txdc-12.1, Thioredoxin domain-containing protein, Caenorhabditis elegans

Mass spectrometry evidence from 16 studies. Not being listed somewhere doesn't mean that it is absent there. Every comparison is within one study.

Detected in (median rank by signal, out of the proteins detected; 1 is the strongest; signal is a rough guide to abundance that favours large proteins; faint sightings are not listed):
  young adult; rank 400 of 3000 (2 studies, 260 to 530)
  adult worm; rank 340 of 2100 (1 study)
  whole animal; rank 640 of 5000 (3 studies, 560 to 640)
  L4 larva; rank 370 of 1700 (1 study)
  whole body; rank 530 of 1800 (3 studies, 410 to 1000)
  whole organism; rank 940 of 4800 (4 studies, 560 to 2100)

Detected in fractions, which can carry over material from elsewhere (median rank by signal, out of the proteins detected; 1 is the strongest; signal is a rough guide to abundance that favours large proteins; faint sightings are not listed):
  whole animal, polysomes; rank 620 of 2900 (1 study)
  whole-animal lysate, soluble fraction; rank 950 of 4000 (1 study)

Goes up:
  young adult Caenorhabditis elegans worms; vhl-1(ok161) mutant vs wild type: 1.7x (n=3)

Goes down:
  single whole adult Caenorhabditis elegans worms; adult day 10 vs adult day 1: 10x (n=10)
  single whole adult Caenorhabditis elegans worms; adult day 5 vs adult day 1: 3.5x (n=11)
  single whole adult Caenorhabditis elegans worms; adult day 10 vs adult day 5: 2.9x (n=10)
  insoluble protein aggregates from Caenorhabditis elegans; day 6 vs day 0, wild type: 2.2x (n=3)